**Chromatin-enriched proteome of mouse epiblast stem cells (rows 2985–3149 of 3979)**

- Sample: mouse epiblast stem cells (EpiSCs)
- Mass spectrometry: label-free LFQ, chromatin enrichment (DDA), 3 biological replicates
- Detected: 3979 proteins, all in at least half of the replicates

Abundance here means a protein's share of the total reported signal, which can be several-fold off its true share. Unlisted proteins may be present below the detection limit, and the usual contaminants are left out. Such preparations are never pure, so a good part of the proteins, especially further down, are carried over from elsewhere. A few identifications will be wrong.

Mitotic checkpoint serine/threonine-protein kinase BUB1 (Bub1): 14 ppm, usual location: nucleus and chromosome; N-terminal kinase-like protein (Scyl1): 14 ppm, usual location: cytoplasm and cytoskeleton; Mediator of RNA polymerase II transcription subunit 29 (Med29): 14 ppm, usual location: nucleus; THO complex subunit 3 (Thoc3): 14 ppm, detected in 2 of 3, usual location: nucleus; Zinc finger protein 787 (Znf787): 14 ppm, usual location: nucleus; Tudor domain-containing protein 3 (Tdrd3): 14 ppm, usual location: cytoplasm and nucleus; Heat shock 70 kDa protein 4L (Hspa4l): 14 ppm, usual location: cytoplasm and nucleus; Phosphoacetylglucosamine mutase (Pgm3): 14 ppm; Fragile X messenger ribonucleoprotein 1 (Fmr1): 14 ppm, usual location: cytoplasm and cytoplasmic ribonucleoprotein granule.
Small kinetochore-associated protein (Knstrn): 14 ppm, usual location: nucleus and chromosome; Lysyl oxidase homolog 2 (Loxl2): 14 ppm, usual location: secreted and extracellular space; RAB7A-interacting MON1-CCZ1 complex subunit 1 (Rimoc1): 14 ppm, usual location: cytoplasm and cytosol; G/T mismatch-specific thymine DNA glycosylase (Tdg): 14 ppm, usual location: nucleus; Zinc finger BED domain-containing protein 6 (Zbed6): 14 ppm, usual location: nucleus and nucleolus; Zinc finger CCCH domain-containing protein 8 (Zc3h8): 14 ppm, usual location: nucleus; UBX domain-containing protein 4 (Ubxn4): 14 ppm, usual location: endoplasmic reticulum and nucleus; Desmin (Des): 14 ppm, usual location: cytoplasm and myofibril; Histone-lysine N-methyltransferase, H3 lysine-79 specific (Dot1l): 14 ppm.
Polyamine-modulated factor 1 (Pmf1): 14 ppm, usual location: nucleus and chromosome; Protein LLP homolog (Llph): 14 ppm, usual location: nucleus and nucleolus; Meiotic nuclear division protein 1 homolog (Mnd1): 14 ppm, usual location: nucleus; Ephrin type-A receptor 2 (Epha2): 14 ppm, usual location: cell membrane and cell projection; Chromodomain Y-like protein (Cdyl): 14 ppm, usual location: nucleus and chromosome; Angiomotin-like protein 2 (Amotl2): 14 ppm, usual location: recycling endosome and cytoplasm; Eukaryotic translation initiation factor 2 subunit 3, Y-linked (Eif2s3y): 14 ppm; RalBP1-associated Eps domain-containing protein 1 (Reps1): 14 ppm, usual location: membrane and clathrin-coated pit; Growth/differentiation factor 3 (Gdf3): 14 ppm, usual location: secreted and cytoplasm.
Centromere protein P (Cenpp): 14 ppm, usual location: nucleus and chromosome; Arginyl-tRNA--protein transferase 1 (Ate1): 14 ppm, usual location: nucleus and cytoplasm; Ecto-NOX disulfide-thiol exchanger 1 (Enox1): 14 ppm, usual location: cell membrane and secreted; Ubiquitin-like protein 4A (Ubl4a): 14 ppm, detected in 2 of 3, usual location: cytoplasm and cytosol; Ligand dependent nuclear receptor corepressor (Lcor): 14 ppm; N-alpha-acetyltransferase 30 (Naa30): 14 ppm, usual location: cytoplasm and nucleus; E3 ubiquitin-protein ligase listerin (Ltn1): 14 ppm, usual location: cytoplasm and cytosol; CASP8-associated protein 2 (Casp8ap2): 14 ppm, usual location: cytoplasm and nucleus; Tetratricopeptide repeat protein 14 (Ttc14): 14 ppm, detected in 2 of 3.
Elongation factor-like GTPase 1 (Efl1): 14 ppm; Endoplasmic reticulum resident protein 44 (Erp44): 14 ppm, usual location: endoplasmic reticulum; Transcription factor E2F4 (E2f4): 14 ppm, detected in 2 of 3, usual location: nucleus; Leucine-rich repeat-containing protein 41 (Lrrc41): 14 ppm; Gm21994: 14 ppm; Calpastatin (Cast): 14 ppm; Peptidyl-prolyl cis-trans isomerase FKBP9 (Fkbp9): 14 ppm, usual location: endoplasmic reticulum; Exocyst complex component 7 (Exoc7): 14 ppm, usual location: cytoplasm and cytosol; 1,5-anhydro-D-fructose reductase (Akr1e2): 14 ppm, usual location: cytoplasm.
Mannosyl-oligosaccharide glucosidase (Mogs): 14 ppm, usual location: endoplasmic reticulum; DNA-directed RNA polymerases I and III subunit RPAC2 (Polr1d): 14 ppm, usual location: nucleus and nucleolus; Lysine-specific demethylase PHF2 (Phf2): 14 ppm, usual location: nucleus and nucleolus; Actin-binding protein WASF2 (Wasf2): 14 ppm, usual location: cytoplasm and cytoskeleton; Nuclear receptor subfamily 2 group F member 6 (Nr2f6): 14 ppm, detected in 2 of 3, usual location: nucleus; Calmodulin-regulated spectrin-associated protein 1 (Camsap1): 14 ppm, usual location: cytoplasm and cytoskeleton; Collectin-12 (Colec12): 14 ppm, detected in 2 of 3, usual location: membrane; Krueppel-like factor 13 (Klf13): 14 ppm, detected in 2 of 3, usual location: nucleus; Tensin-1 (Tns1): 14 ppm, detected in 2 of 3, usual location: cell surface and cell junction.
Glutathione S-transferase theta-2 (Gstt2): 14 ppm, usual location: cytoplasm and cytosol; Protein LSM12 (Lsm12): 14 ppm, usual location: cytoplasm; E3 ubiquitin-protein ligase KCMF1 (Kcmf1): 14 ppm, usual location: cytoplasm and late endosome; Protein ARK2N (Ark2n): 14 ppm, usual location: nucleus; tRNA-splicing endonuclease subunit Sen2 (Tsen2): 14 ppm, usual location: nucleus and nucleolus; Dual specificity protein kinase CLK2 (Clk2): 13 ppm, usual location: nucleus; Mediator of RNA polymerase II transcription subunit 8 (Med8): 13 ppm, usual location: nucleus; Protein LSM14 homolog B (Lsm14b): 13 ppm, usual location: cytoplasm and cytoplasmic ribonucleoprotein granule; 5'-nucleotidase domain containing 2 (Nt5dc2): 13 ppm.
Density-regulated protein (Denr): 13 ppm, usual location: cytoplasm; NAD(P)H dehydrogenase [quinone] 1 (Nqo1): 13 ppm, usual location: cytoplasm and cytosol; DNA replication ATP-dependent helicase/nuclease DNA2 (Dna2): 13 ppm, usual location: nucleus and mitochondrion; Ran-binding protein 10 (Ranbp10): 13 ppm, detected in 2 of 3, usual location: cytoplasm and nucleus; Cytosolic purine 5'-nucleotidase (Nt5c2): 13 ppm, usual location: cytoplasm and cytosol; Translin (Tsn): 13 ppm, usual location: cytoplasm and nucleus; Malignant T-cell-amplified sequence 1 (Mcts1): 13 ppm, usual location: cytoplasm; Pleckstrin homology-like domain family B member 1 (Phldb1): 13 ppm; Transcription initiation factor TFIID subunit 3 (Taf3): 13 ppm, usual location: nucleus.
E3 ubiquitin-protein ligase RNF126 (Rnf126): 13 ppm, usual location: cytoplasm and nucleus; OTU domain-containing protein 7B (Otud7b): 13 ppm, usual location: cytoplasm and nucleus; Protein S100-A11 (S100a11): 13 ppm, detected in 2 of 3, usual location: cytoplasm and nucleus; DDB1- and CUL4-associated factor 5 (Dcaf5): 13 ppm; Rootletin (Crocc): 13 ppm, usual location: cytoplasm and cytoskeleton; Formin-binding protein 1-like (Fnbp1l): 13 ppm, usual location: cytoplasm and cytoskeleton; Zinc finger protein 644 (Zfp644): 13 ppm; Nonsense-mediated mRNA decay factor SMG8 (Smg8): 13 ppm; Cytosolic Fe-S cluster assembly factor NUBP1 (Nubp1): 13 ppm, usual location: cytoplasm and nucleus.
Zinc finger CCHC domain-containing protein 7 (Zcchc7): 13 ppm, usual location: nucleus and nucleolus; Cyclin-dependent kinase 8 (Cdk8/Cdk19): 13 ppm, usual location: nucleus; tRNA pseudouridine synthase Pus10 (Pus10): 13 ppm, usual location: nucleus and cytoplasm; Cytokine receptor-like factor 3 (Crlf3): 13 ppm, usual location: cytoplasm; Xaa-Pro aminopeptidase 1 (Xpnpep1): 13 ppm, usual location: cytoplasm and cytosol; MAP/microtubule affinity-regulating kinase 3 (Mark3): 13 ppm, usual location: cell membrane and cell projection; Centrosomal protein of 72 kDa (Cep72): 13 ppm, usual location: cytoplasm and cytoskeleton; Spectrin beta chain, erythrocytic (Sptb): 13 ppm, usual location: cytoplasm and cytoskeleton; Eukaryotic translation initiation factor 4E transporter (Eif4enif1): 13 ppm, usual location: cytoplasm and nucleus.
Protein AF-10 (Mllt10): 13 ppm, usual location: nucleus; E3 ubiquitin-protein ligase TRIM32 (Trim32): 13 ppm, usual location: cytoplasm; Amine oxidase [flavin-containing] A (Maoa): 13 ppm, usual location: mitochondrion; Phosphatidylinositol-3-phosphate phosphatase MTMR7 (Mtmr7): 13 ppm, usual location: cytoplasm and endomembrane system; Pro-thyrotropin-releasing hormone (Trh): 13 ppm, detected in 2 of 3, usual location: secreted; Forkhead box protein P1 (Foxp1): 13 ppm, usual location: nucleus; Isocitrate dehydrogenase [NAD] subunit gamma 1, mitochondrial (Idh3g): 13 ppm, usual location: mitochondrion; Ethanolamine-phosphate cytidylyltransferase (Pcyt2): 13 ppm, detected in 2 of 3; Nicotinamide/nicotinic acid mononucleotide adenylyltransferase 1 (Nmnat1): 13 ppm, usual location: nucleus and cytoplasm.
Protein NipSnap homolog 1 (Nipsnap1): 13 ppm, detected in 2 of 3, usual location: mitochondrion; WD repeat domain phosphoinositide-interacting protein 2 (Wipi2): 13 ppm, usual location: preautophagosomal structure membrane; LIM domain-containing protein 1 (Limd1): 13 ppm, usual location: cytoplasm and nucleus; Thioredoxin-related transmembrane protein 1 (Tmx1): 13 ppm, usual location: endoplasmic reticulum and mitochondrion; DnaJ homolog subfamily B member 11 (Dnajb11): 13 ppm, usual location: endoplasmic reticulum; Ataxin-3 (Atxn3): 13 ppm, usual location: nucleus and lysosome; 7-methylguanosine phosphate-specific 5'-nucleotidase (Nt5c3b): 13 ppm, usual location: cytoplasm; Rhophilin-2 (Rhpn2): 13 ppm, usual location: cytoplasm and perinuclear region; UPF0711 protein C18orf21 homolog (Q5XFZ0): 13 ppm, detected in 2 of 3.
Rho GTPase-activating protein 8 (Arhgap8): 13 ppm; Peripheral plasma membrane protein CASK (Cask): 13 ppm, detected in 2 of 3, usual location: nucleus and cytoplasm; Ras-related protein R-Ras2 (Rras2): 13 ppm, detected in 2 of 3, usual location: cell membrane and Golgi; Glucocorticoid modulatory element-binding protein 2 (Gmeb2): 13 ppm, usual location: nucleus and cytoplasm; Protein NEDD1 (Nedd1): 13 ppm, usual location: cytoplasm and cytoskeleton; DET1- and DDB1-associated protein 1 (Dda1): 13 ppm; Dihydrolipoyllysine-residue succinyltransferase component of 2-oxoglutarate dehydrogenase complex, mitochondrial (Dlst): 13 ppm, usual location: mitochondrion and nucleus; Copper chaperone for superoxide dismutase (Ccs): 13 ppm, detected in 2 of 3, usual location: cytoplasm; Serine/threonine-protein kinase A-Raf (Araf): 13 ppm.
KH domain-containing, RNA-binding, signal transduction-associated protein 3 (Khdrbs3): 13 ppm, usual location: nucleus; Adrenocortical dysplasia protein (Acd): 13 ppm, usual location: nucleus and chromosome; Very-long-chain (3R)-3-hydroxyacyl-CoA dehydratase 2 (Hacd2): 13 ppm, detected in 2 of 3, usual location: endoplasmic reticulum; Protein NYNRIN (Nynrin): 13 ppm, usual location: membrane; Ubiquitin carboxyl-terminal hydrolase 3 (Usp3): 13 ppm, usual location: nucleus and cytoplasm; Maternal embryonic leucine zipper kinase (Melk): 13 ppm, usual location: cell membrane; Engulfment and cell motility protein 3 (Elmo3): 13 ppm, usual location: cytoplasm; NEDD4-binding protein 2-like 2 (N4bp2): 13 ppm; Histone-lysine N-methyltransferase SETD7 (Setd7): 13 ppm, usual location: nucleus and chromosome.
E3 ubiquitin-protein ligase ZFP91 (Zfp91): 13 ppm, usual location: nucleus; Microtubule-associated protein 1 light chain 3 alpha (Map1lc3a): 13 ppm, usual location: endomembrane system and cytoplasmic vesicle; Dual specificity mitogen-activated protein kinase kinase 7 (Map2k7): 13 ppm, usual location: nucleus and cytoplasm; Serine/threonine-protein kinase Nek7 (Nek7): 13 ppm, usual location: nucleus and cytoplasm; Transport and Golgi organization protein 6 homolog (Tango6): 13 ppm, usual location: membrane; Inhibitor of nuclear factor kappa-B kinase subunit alpha (Chuk): 13 ppm, usual location: cytoplasm and nucleus; TATA box-binding protein-like 1 (Tbpl1): 13 ppm, detected in 2 of 3, usual location: cytoplasm and nucleus; Inositol hexakisphosphate and diphosphoinositol-pentakisphosphate kinase 2 (Ppip5k2): 13 ppm, usual location: cytoplasm and cytosol; Activator protein 4 (Tfap4): 13 ppm.
Protein transport protein Sec24A (Sec24a): 13 ppm, usual location: cytoplasmic vesicle and copii-coated vesicle membrane; Mediator of RNA polymerase II transcription subunit 28 (Med28): 13 ppm, detected in 2 of 3, usual location: nucleus and cytoplasm; Phosphatidylinositol transfer protein alpha isoform (Pitpna): 13 ppm, usual location: cytoplasm and nucleus; U2 small nuclear ribonucleoprotein auxiliary factor 35 kDa subunit-related protein 2 (Zrsr2): 13 ppm, usual location: nucleus; FIGNL1-interacting regulator of recombination and mitosis (Firrm): 13 ppm, usual location: chromosome and centromere; Melanoma-associated antigen D1 (Maged1): 13 ppm, usual location: nucleus and cytoplasm; Heme oxygenase 2 (Hmox2): 13 ppm, usual location: microsome membrane and endoplasmic reticulum; AP-1 complex subunit mu-1 (Ap1m1): 13 ppm, detected in 2 of 3, usual location: Golgi and cytoplasmic vesicle; Paxillin (Pxn): 13 ppm, usual location: cytoplasm and cytoskeleton.
Kinesin light chain 4 (Klc4): 13 ppm, usual location: cytoplasm and cytoskeleton; FERM domain-containing protein 8 (Frmd8): 13 ppm, usual location: cytoplasm and cytosol; ADP-ribosylation factor-like protein 6-interacting protein 4 (Arl6ip4): 12 ppm, detected in 2 of 3, usual location: nucleus and nucleolus; Protein unc-119 homolog B (Unc119b): 12 ppm, usual location: cell projection and cilium; Oxysterol-binding protein 1 (Osbp): 12 ppm, usual location: cytoplasm and cytosol; Palmitoyltransferase ZDHHC13 (Zdhhc13): 12 ppm, usual location: Golgi and cytoplasmic vesicle membrane; Cytoplasmic 60S subunit biogenesis factor ZNF622 (Znf622): 12 ppm, usual location: cytoplasm and nucleus; Actin-related protein 5 (Actr5): 12 ppm, usual location: nucleus; Succinate--CoA ligase [GDP-forming] subunit beta, mitochondrial (Suclg2): 12 ppm, usual location: mitochondrion.
3'-5' exoribonuclease 1 (Eri1): 12 ppm, usual location: cytoplasm and nucleus; Upstream-binding protein 1 (Ubp1): 12 ppm, usual location: nucleus; TATA box-binding protein-associated factor RNA polymerase I subunit B (Taf1b): 12 ppm, usual location: nucleus and nucleolus; Reticulocalbin-1 (Rcn1): 12 ppm, usual location: endoplasmic reticulum; Acetyl-coenzyme A synthetase, cytoplasmic (Acss2): 12 ppm, usual location: cytoplasm and cytosol; Cyclin-dependent kinase 5 (Cdk5): 12 ppm, usual location: nucleus and cytoplasm; Pre-B-cell leukemia transcription factor 1 (Pbx1): 12 ppm, usual location: nucleus; Retrotransposon-derived protein PEG10 (Peg10): 12 ppm, usual location: extracellular vesicle membrane and cytoplasm; Zinc finger MYM-type protein 3 (Zmym3): 12 ppm, usual location: nucleus.
Exocyst complex component 2 (Exoc2): 12 ppm, usual location: midbody and midbody ring; Histone-lysine N-methyltransferase KMT5C (Kmt5c): 12 ppm, usual location: nucleus and chromosome; Proline rich 14-like (Prr14l): 12 ppm.